## Serum metabolites in male C57BL/6J mice: ketamine anesthesia versus cervical dislocation

Serum was obtained from fasted adult male C57BL/6J mice either under deep ketamine anesthesia or right after euthanasia by cervical dislocation. Ketamine is an injectable NMDA-receptor antagonist used as a dissociative anesthetic. Metabolites were measured by HILIC LC-MS in negative ion mode.

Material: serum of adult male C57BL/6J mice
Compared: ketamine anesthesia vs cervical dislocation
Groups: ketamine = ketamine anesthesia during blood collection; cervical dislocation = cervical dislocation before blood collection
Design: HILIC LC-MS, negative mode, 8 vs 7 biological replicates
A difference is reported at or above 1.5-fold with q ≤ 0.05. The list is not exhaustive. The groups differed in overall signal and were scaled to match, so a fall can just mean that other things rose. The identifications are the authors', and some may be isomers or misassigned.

Of 64 compounds compared, 1 was higher and 17 lower in “ketamine” than in “cervical dislocation”.

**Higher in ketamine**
molecule	fold	consistent replicates
Palmitic acid	1.9x	8/8

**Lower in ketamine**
molecule	fold	consistent replicates
Xanthine	110x	8/8
Xanthosine	16x	8/8
Hexose phosphate	11x	8/8
Glutathione	9.1x	8/8
Glutathione disulfide	7.5x	8/8
Succinic acid	6.6x	8/8
AMP	6x	6/8
Lactic acid	5x	8/8
Ribulose 5-phosphate or Ribose 5-phosphate	4.8x	8/8
Glycerol 3-phosphate	3.5x	8/8
3-Phosphoglyceric acid	3.1x	7/8
2-Oxoglutaric acid	3x	8/8
Glutamic acid	2.7x	8/8
Uridine	2.3x	7/8
Aspartic acid	2x	8/8
Taurine	1.7x	8/8
Malic acid	1.7x	7/8

Serum from ketamine-anesthetized mice contains much less xanthine, xanthosine, succinate and lactate, all products of hypoxic metabolism. It also has much less glutathione, AMP and phosphorylated glycolytic intermediates, which normally stay inside cells. The contrast is more likely due to drawing blood from a living animal than to ketamine itself.